# SYO1 – Synchronized import protein 1, Saccharomyces cerevisiae

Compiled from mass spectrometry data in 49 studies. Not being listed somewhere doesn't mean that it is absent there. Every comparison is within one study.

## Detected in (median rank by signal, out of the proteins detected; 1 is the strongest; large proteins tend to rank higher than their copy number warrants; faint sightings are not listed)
• cultured cells: #1700 of 3600 (47 studies, middle half 1400 to 2100)

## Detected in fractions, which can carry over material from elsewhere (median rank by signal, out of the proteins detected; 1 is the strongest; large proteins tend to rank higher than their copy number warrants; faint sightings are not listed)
• cultured cells, ribosomes: #420 of 1900 (1 study)

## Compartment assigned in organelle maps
• nucleus: yeast cells

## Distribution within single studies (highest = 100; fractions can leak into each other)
• fractions of cultured cells: cytosol 100, 1,000 g pellet 47, 78,000 g pellet 44, 3,000 g pellet 42, down to 12,000 g pellet 37

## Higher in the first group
• Saccharomyces cerevisiae cells | 2 h recovery vs YPE growth, wild type | 2.1-fold (n=3)
• Saccharomyces cerevisiae BY4741 yeast cells | spe1 deletion vs wild type, both under 6 h nitrogen starvation | 1.6-fold (n=4)

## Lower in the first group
• wild-type Saccharomyces cerevisiae cells grown in SCD medium | tunicamycin (4 h) vs untreated | 2.4-fold (n=4)
• wild-type Saccharomyces cerevisiae cells grown in SCD medium | tunicamycin (4 h) vs untreated, in rpn4 deletion cells | 1.9-fold (n=4)
• Saccharomyces cerevisiae chemostat cultures at dilution rate 0.2 per hour | nitrogen limitation (C/N 50) vs carbon limitation | 1.3-fold (n=2)
• Saccharomyces cerevisiae cells | 37 °C for 60 min vs 25 °C, Hsf1-depleted Msn2/4-deleted cells | 2-fold (n=3)
• Saccharomyces cerevisiae cells | 42 °C for 60 min vs 25 °C, Hsf1-depleted Msn2/4-deleted cells | 3.8-fold (n=3)
• Saccharomyces cerevisiae cells | Hsf1 depletion with Msn2/Msn4 deletion vs wild type, at 42 °C for 60 min | 3.1-fold (n=3)
• whole-cell homogenate of Saccharomyces cerevisiae (strain SSY122) cells grown in SCD medium | 2 ug/ml tunicamycin (3 h) vs untreated | 1.6-fold (n=3)
• Saccharomyces cerevisiae cells | ethanol vs glucose as carbon source, wild type | 2.2-fold (n=4)